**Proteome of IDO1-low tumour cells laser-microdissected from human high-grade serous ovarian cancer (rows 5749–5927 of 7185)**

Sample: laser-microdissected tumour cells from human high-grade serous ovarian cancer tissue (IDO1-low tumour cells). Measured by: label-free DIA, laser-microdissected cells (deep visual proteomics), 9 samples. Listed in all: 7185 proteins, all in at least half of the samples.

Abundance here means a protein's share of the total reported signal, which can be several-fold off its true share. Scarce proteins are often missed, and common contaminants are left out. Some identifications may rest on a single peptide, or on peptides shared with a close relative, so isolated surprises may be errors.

5749. ZNF564 (Zinc finger protein 564) [Q8TBZ8] | 15 ppm, found in 7 of 9
5750. PATJ (InaD-like protein) [Q8NI35] | 15 ppm, found in 7 of 9
5751. COL4A1 (Collagen alpha-1(IV) chain) [P02462] | 15 ppm, found in 7 of 9
5752. PHF1 (PHD finger protein 1) [O43189] | 14 ppm
5753. LPGAT1 (Acyl-CoA:lysophosphatidylglycerol acyltransferase 1) [Q92604] | 14 ppm, found in 8 of 9
5754. MPDZ (Multiple PDZ domain protein) [O75970] | 14 ppm, found in 8 of 9
5755. DOCK9 (Dedicator of cytokinesis protein 9) [Q9BZ29] | 14 ppm
5756. PIGN (GPI ethanolamine phosphate transferase 1) [O95427] | 14 ppm
5757. AMY1B/AMY1C/AMY1A (Alpha-amylase 1B) [P0DTE7] | 14 ppm
5758. ELK1 (ETS domain-containing protein Elk-1) [P19419] | 14 ppm, found in 7 of 9
5759. GPAT4 (Glycerol-3-phosphate acyltransferase 4) [Q86UL3] | 14 ppm, found in 8 of 9
5760. CCNL1 (Cyclin-L1) [Q9UK58] | 14 ppm, found in 8 of 9
5761. GSKIP (GSK3B-interacting protein) [Q9P0R6] | 14 ppm
5762. GBP4 (Guanylate-binding protein 4) [Q96PP9] | 14 ppm, found in 7 of 9
5763. PIAS1 (E3 SUMO-protein ligase PIAS1) [O75925] | 14 ppm, found in 8 of 9
5764. TRIM41 (E3 ubiquitin-protein ligase TRIM41) [Q8WV44] | 14 ppm
5765. VWA2 (von Willebrand factor A domain-containing protein 2) [Q5GFL6] | 14 ppm, found in 6 of 9
5766. TBC1D22B (TBC1 domain family member 22B) [Q9NU19] | 14 ppm
5767. TPBG (Trophoblast glycoprotein) [Q13641] | 14 ppm, found in 8 of 9
5768. TXLNG (Gamma-taxilin) [Q9NUQ3] | 14 ppm
5769. KIF23 (Kinesin-like protein KIF23) [Q02241] | 14 ppm
5770. TBC1D1 (TBC1 domain family member 1) [Q86TI0] | 14 ppm, found in 8 of 9
5771. SORBS2 (Sorbin and SH3 domain-containing protein 2) [O94875] | 14 ppm, found in 7 of 9
5772. ALG14 (UDP-N-acetylglucosamine transferase subunit ALG14) [Q96F25] | 14 ppm, found in 7 of 9
5773. REPS2 (RalBP1-associated Eps domain-containing protein 2) [Q8NFH8] | 14 ppm
5774. NAA30 (N-alpha-acetyltransferase 30) [Q147X3] | 14 ppm
5775. CAVIN2 (Caveolae-associated protein 2) [O95810] | 14 ppm, found in 6 of 9
5776. EIF4ENIF1 (Eukaryotic translation initiation factor 4E transporter) [Q9NRA8] | 14 ppm
5777. PKNOX1 (Homeobox protein PKNOX1) [P55347] | 14 ppm, found in 8 of 9
5778. ARNT2 (Aryl hydrocarbon receptor nuclear translocator 2) [Q9HBZ2] | 14 ppm, found in 7 of 9
5779. SPNS3 (Protein spinster homolog 3) [Q6ZMD2] | 14 ppm, found in 7 of 9
5780. MRPL40 (Large ribosomal subunit protein mL40) [Q9NQ50] | 14 ppm, found in 7 of 9
5781. DIPK2A (Divergent protein kinase domain 2A) [Q8NDZ4] | 14 ppm
5782. CDK11A (Cyclin-dependent kinase 11A) [Q9UQ88] | 14 ppm, found in 7 of 9
5783. BCORL1 (BCL-6 corepressor-like protein 1) [Q5H9F3] | 14 ppm, found in 8 of 9
5784. SLC35E1 (Solute carrier family 35 member E1) [Q96K37] | 14 ppm
5785. SCD (Stearoyl-CoA desaturase) [O00767] | 14 ppm, found in 8 of 9
5786. IKZF2 (Zinc finger protein Helios) [Q9UKS7] | 14 ppm, found in 7 of 9
5787. ERBB3 (Receptor tyrosine-protein kinase erbB-3) [P21860] | 14 ppm, found in 8 of 9
5788. STON1 (Stonin-1) [Q9Y6Q2] | 14 ppm
5789. ATP6V0A2 (V-type proton ATPase 116 kDa subunit a 2) [Q9Y487] | 14 ppm
5790. SDHC (Succinate dehydrogenase cytochrome b560 subunit, mitochondrial) [Q99643] | 14 ppm
5791. RAB2B (Ras-related protein Rab-2B) [Q8WUD1] | 14 ppm
5792. INO80B (INO80 complex subunit B) [Q9C086] | 14 ppm, found in 6 of 9
5793. WDR59 (GATOR2 complex protein WDR59) [Q6PJI9] | 14 ppm
5794. MVK (Mevalonate kinase) [Q03426] | 14 ppm
5795. LTN1 (E3 ubiquitin-protein ligase listerin) [O94822] | 14 ppm
5796. HOOK2 (Protein Hook homolog 2) [Q96ED9] | 14 ppm
5797. CYBC1 (Cytochrome b-245 chaperone 1) [Q9BQA9] | 14 ppm
5798. PXMP4 (Peroxisomal membrane protein 4) [Q9Y6I8] | 14 ppm
5799. ITPKB (Inositol-trisphosphate 3-kinase B) [P27987] | 14 ppm
5800. ZNF423 (Zinc finger protein 423) [Q2M1K9] | 14 ppm, found in 5 of 9
5801. TTC17 (Tetratricopeptide repeat protein 17) [Q96AE7] | 14 ppm
5802. CHPF2 (Chondroitin sulfate glucuronyltransferase) [Q9P2E5] | 14 ppm
5803. STX10 (Syntaxin-10) [O60499] | 14 ppm, found in 8 of 9
5804. STK10 (Serine/threonine-protein kinase 10) [O94804] | 14 ppm, found in 8 of 9
5805. POC1B (POC1 centriolar protein homolog B) [Q8TC44] | 14 ppm, found in 7 of 9
5806. IGF1R (Insulin-like growth factor 1 receptor) [P08069] | 14 ppm
5807. SRA1 (Steroid receptor RNA activator 1) [Q9HD15] | 14 ppm
5808. MED27 (Mediator of RNA polymerase II transcription subunit 27) [Q6P2C8] | 14 ppm
5809. SDC4 (Syndecan-4) [P31431] | 14 ppm
5810. TRABD (TraB domain-containing protein) [Q9H4I3] | 14 ppm, found in 8 of 9
5811. PTX3 (Pentraxin-related protein PTX3) [P26022] | 14 ppm, found in 5 of 9
5812. AKAP11 (A-kinase anchor protein 11) [Q9UKA4] | 14 ppm
5813. ECHDC2 (Enoyl-CoA hydratase domain-containing protein 2, mitochondrial) [Q86YB7] | 14 ppm, found in 6 of 9
5814. LUZP1 (Leucine zipper protein 1) [Q86V48] | 14 ppm
5815. LAMA3 (Laminin subunit alpha-3) [Q16787] | 14 ppm, found in 7 of 9
5816. CEP44 (Centrosomal protein of 44 kDa) [Q9C0F1] | 14 ppm, found in 8 of 9
5817. NDUFAF6 (NADH dehydrogenase (ubiquinone) complex I, assembly factor 6) [Q330K2] | 14 ppm
5818. OSBPL1A (Oxysterol-binding protein-related protein 1) [Q9BXW6] | 14 ppm
5819. STX16 (Syntaxin-16) [O14662] | 14 ppm
5820. CAPN7 (Calpain-7) [Q9Y6W3] | 14 ppm
5821. PPP3CB (Serine/threonine-protein phosphatase 2B catalytic subunit beta isoform) [P16298] | 14 ppm, found in 8 of 9
5822. FANCD2 (Fanconi anemia group D2 protein) [Q9BXW9] | 14 ppm
5823. CUTC (Copper homeostasis protein cutC homolog) [Q9NTM9] | 14 ppm
5824. GGA3 (ADP-ribosylation factor-binding protein GGA3) [Q9NZ52] | 14 ppm
5825. CASP9 (Caspase-9) [P55211] | 14 ppm, found in 7 of 9
5826. APOBEC3G (DNA dC->dU-editing enzyme APOBEC-3G) [Q9HC16] | 14 ppm, found in 7 of 9
5827. ADCK1 (AarF domain-containing protein kinase 1) [Q86TW2] | 14 ppm, found in 7 of 9
5828. CASZ1 (Zinc finger protein castor homolog 1) [Q86V15] | 14 ppm, found in 8 of 9
5829. SCAF1 (Splicing factor, arginine/serine-rich 19) [Q9H7N4] | 14 ppm
5830. TMEM67 (Meckelin) [Q5HYA8] | 14 ppm, found in 8 of 9
5831. GET1 (Guided entry of tail-anchored proteins factor 1) [O00258] | 14 ppm, found in 8 of 9
5832. LONP2 (Lon protease homolog 2, peroxisomal) [Q86WA8] | 14 ppm
5833. ZNF672 (Zinc finger protein 672) [Q499Z4] | 14 ppm
5834. PLA2G4E (Cytosolic phospholipase A2 epsilon) [Q3MJ16] | 14 ppm, found in 7 of 9
5835. ANXA8L1 (Annexin A8-like protein 1) [Q5VT79] | 14 ppm, found in 6 of 9
5836. NRCAM (Neuronal cell adhesion molecule) [Q92823] | 14 ppm, found in 7 of 9
5837. PRX (Periaxin) [Q9BXM0] | 14 ppm, found in 8 of 9
5838. XYLT2 (Xylosyltransferase 2) [Q9H1B5] | 14 ppm, found in 8 of 9
5839. PLCG2 (1-phosphatidylinositol 4,5-bisphosphate phosphodiesterase gamma-2) [P16885] | 14 ppm
5840. RICTOR (Rapamycin-insensitive companion of mTOR) [Q6R327] | 14 ppm
5841. AASS (Alpha-aminoadipic semialdehyde synthase, mitochondrial) [Q9UDR5] | 14 ppm, found in 8 of 9
5842. TGOLN2 (Trans-Golgi network integral membrane protein 2) [O43493] | 14 ppm
5843. WDHD1 (WD repeat and HMG-box DNA-binding protein 1) [O75717] | 14 ppm
5844. TCF12 (Transcription factor 12) [Q99081] | 14 ppm, found in 8 of 9
5845. DVL2 (Segment polarity protein dishevelled homolog DVL-2) [O14641] | 14 ppm
5846. RAF1 (RAF proto-oncogene serine/threonine-protein kinase) [P04049] | 14 ppm, found in 8 of 9
5847. BAP1 (Ubiquitin carboxyl-terminal hydrolase BAP1) [Q92560] | 14 ppm
5848. UBE2D1/UBE2D4 (Ubiquitin-conjugating enzyme E2 D1) [P51668] | 14 ppm
5849. SEMA4C (Semaphorin-4C) [Q9C0C4] | 14 ppm
5850. PAN3 (PAN2-PAN3 deadenylation complex subunit PAN3) [Q58A45] | 14 ppm, found in 8 of 9
5851. METTL5 (rRNA N(6)-adenosine-methyltransferase METTL5) [Q9NRN9] | 14 ppm, found in 8 of 9
5852. MEX3A (RNA-binding protein MEX3A) [A1L020] | 14 ppm, found in 6 of 9
5853. ALG8 (Dolichyl pyrophosphate Glc1Man9GlcNAc2 alpha-1,3-glucosyltransferase) [Q9BVK2] | 14 ppm, found in 8 of 9
5854. N4BP1 (NEDD4-binding protein 1) [O75113] | 14 ppm, found in 6 of 9
5855. FKBP7 (Peptidyl-prolyl cis-trans isomerase FKBP7) [Q9Y680] | 14 ppm, found in 8 of 9
5856. SIN3B (Paired amphipathic helix protein Sin3b) [O75182] | 14 ppm, found in 8 of 9
5857. XPO6 (Exportin-6) [Q96QU8] | 14 ppm
5858. ACTR5 (Actin-related protein 5) [Q9H9F9] | 14 ppm, found in 8 of 9
5859. WNK2 (Serine/threonine-protein kinase WNK2) [Q9Y3S1] | 14 ppm, found in 7 of 9
5860. HELLS (Lymphoid-specific helicase) [Q9NRZ9] | 14 ppm, found in 6 of 9
5861. VTI1A (Vesicle transport through interaction with t-SNAREs homolog 1A) [Q96AJ9] | 14 ppm, found in 8 of 9
5862. CLEC3B (Tetranectin) [P05452] | 14 ppm, found in 8 of 9
5863. RAPH1 (Ras-associated and pleckstrin homology domains-containing protein 1) [Q70E73] | 14 ppm, found in 7 of 9
5864. HEATR5B (HEAT repeat-containing protein 5B) [Q9P2D3] | 14 ppm
5865. ZCRB1 (Zinc finger CCHC-type and RNA-binding motif-containing protein 1) [Q8TBF4] | 14 ppm
5866. ARID5B (AT-rich interactive domain-containing protein 5B) [Q14865] | 14 ppm, found in 8 of 9
5867. SERPINB13 (Serpin B13) [Q9UIV8] | 14 ppm
5868. TMEM161A (Transmembrane protein 161A) [Q9NX61] | 14 ppm
5869. WWC3 (Protein WWC3) [Q9ULE0] | 14 ppm, found in 7 of 9
5870. PDPK1 (3-phosphoinositide-dependent protein kinase 1) [O15530] | 14 ppm
5871. IFT122 (Intraflagellar transport protein 122 homolog) [Q9HBG6] | 14 ppm, found in 8 of 9
5872. CENATAC (Centrosomal AT-AC splicing factor) [Q86UT8] | 14 ppm, found in 7 of 9
5873. ANKRD44 (Serine/threonine-protein phosphatase 6 regulatory ankyrin repeat subunit B) [Q8N8A2] | 14 ppm, found in 7 of 9
5874. SALL2 (Sal-like protein 2) [Q9Y467] | 14 ppm, found in 8 of 9
5875. NECTIN4 (Nectin-4) [Q96NY8] | 14 ppm, found in 8 of 9
5876. PHYHD1 (Phytanoyl-CoA dioxygenase domain-containing protein 1) [Q5SRE7] | 14 ppm
5877. SLC35B1 (Solute carrier family 35 member B1) [P78383] | 14 ppm, found in 7 of 9
5878. MCRS1 (Microspherule protein 1) [Q96EZ8] | 14 ppm
5879. PREX1 (Phosphatidylinositol 3,4,5-trisphosphate-dependent Rac exchanger 1 protein) [Q8TCU6] | 14 ppm
5880. WDR89 (WD repeat-containing protein 89) [Q96FK6] | 14 ppm, found in 8 of 9
5881. LTBP4 (Latent-transforming growth factor beta-binding protein 4) [Q8N2S1] | 14 ppm, found in 5 of 9
5882. UIMC1 (BRCA1-A complex subunit RAP80) [Q96RL1] | 14 ppm
5883. CDC42EP1 (Cdc42 effector protein 1) [Q00587] | 14 ppm, found in 7 of 9
5884. DNAJC1 (DnaJ homolog subfamily C member 1) [Q96KC8] | 14 ppm, found in 8 of 9
5885. SMUG1 (Single-strand selective monofunctional uracil DNA glycosylase) [Q53HV7] | 13 ppm
5886. FAM98A (Protein FAM98A) [Q8NCA5] | 13 ppm
5887. IFT81 (Intraflagellar transport protein 81 homolog) [Q8WYA0] | 13 ppm
5888. ZZZ3 (ZZ-type zinc finger-containing protein 3) [Q8IYH5] | 13 ppm, found in 8 of 9
5889. SOX13 (Transcription factor SOX-13) [Q9UN79] | 13 ppm
5890. MOSPD2 (Motile sperm domain-containing protein 2) [Q8NHP6] | 13 ppm
5891. GPN1 (GPN-loop GTPase 1) [Q9HCN4] | 13 ppm
5892. CDK16 (Cyclin-dependent kinase 16) [Q00536] | 13 ppm
5893. GEMIN6 (Gem-associated protein 6) [Q8WXD5] | 13 ppm, found in 8 of 9
5894. C4B (Complement C4-B) [P0C0L5] | 13 ppm, found in 8 of 9
5895. NEIL2 (Endonuclease 8-like 2) [Q969S2] | 13 ppm, found in 5 of 9
5896. PHF20L1 (PHD finger protein 20-like protein 1) [A8MW92] | 13 ppm, found in 8 of 9
5897. ACTR3B (Actin-related protein 3B) [Q9P1U1] | 13 ppm, found in 8 of 9
5898. AMBRA1 (Activating molecule in BECN1-regulated autophagy protein 1) [Q9C0C7] | 13 ppm
5899. TACC3 (Transforming acidic coiled-coil-containing protein 3) [Q9Y6A5] | 13 ppm
5900. DGKA (Diacylglycerol kinase alpha) [P23743] | 13 ppm, found in 8 of 9
5901. GSTM4 (Glutathione S-transferase Mu 4) [Q03013] | 13 ppm, found in 5 of 9
5902. RMC1 (Regulator of MON1-CCZ1 complex) [Q96DM3] | 13 ppm
5903. OGFOD1 (Prolyl 3-hydroxylase OGFOD1) [Q8N543] | 13 ppm, found in 8 of 9
5904. MT-CO3 (Cytochrome c oxidase subunit 3) [P00414] | 13 ppm
5905. NOS1AP (Carboxyl-terminal PDZ ligand of neuronal nitric oxide synthase protein) [O75052] | 13 ppm, found in 6 of 9
5906. RHPN1 (Rhophilin-1) [Q8TCX5] | 13 ppm
5907. TSPAN15 (Tetraspanin-15) [O95858] | 13 ppm, found in 8 of 9
5908. IRS2 (Insulin receptor substrate 2) [Q9Y4H2] | 13 ppm, found in 8 of 9
5909. FAM32A (Protein FAM32A) [Q9Y421] | 13 ppm, found in 6 of 9
5910. FIG4 (Polyphosphoinositide phosphatase) [Q92562] | 13 ppm, found in 8 of 9
5911. MED25 (Mediator of RNA polymerase II transcription subunit 25) [Q71SY5] | 13 ppm
5912. HPGDS (Hematopoietic prostaglandin D synthase) [O60760] | 13 ppm, found in 7 of 9
5913. QRSL1 (Glutamyl-tRNA(Gln) amidotransferase subunit A, mitochondrial) [Q9H0R6] | 13 ppm, found in 7 of 9
5914. DLG3 (Disks large homolog 3) [Q92796] | 13 ppm, found in 8 of 9
5915. TMED8 (Protein TMED8) [Q6PL24] | 13 ppm, found in 8 of 9
5916. IGFALS (Insulin-like growth factor-binding protein complex acid labile subunit) [P35858] | 13 ppm, found in 6 of 9
5917. TBC1D2 (TBC1 domain family member 2A) [Q9BYX2] | 13 ppm
5918. JMJD7 (Bifunctional peptidase and (3S)-lysyl hydroxylase JMJD7) [P0C870] | 13 ppm
5919. GSDME (Gasdermin-E) [O60443] | 13 ppm
5920. TAOK3 (Serine/threonine-protein kinase TAO3) [Q9H2K8] | 13 ppm
5921. USP22 (Ubiquitin carboxyl-terminal hydrolase 22) [Q9UPT9] | 13 ppm, found in 8 of 9
5922. RECQL4 (ATP-dependent DNA helicase Q4) [O94761] | 13 ppm
5923. HLA-G (HLA class I histocompatibility antigen, alpha chain G) [P17693] | 13 ppm, found in 6 of 9
5924. DMXL1 (DmX-like protein 1) [Q9Y485] | 13 ppm, found in 7 of 9
5925. CDC34 (Ubiquitin-conjugating enzyme E2 R1) [P49427] | 13 ppm, found in 6 of 9
5926. TMEM9 (Proton-transporting V-type ATPase complex assembly regulator TMEM9) [Q9P0T7] | 13 ppm
5927. PAXIP1 (PAX-interacting protein 1) [Q6ZW49] | 13 ppm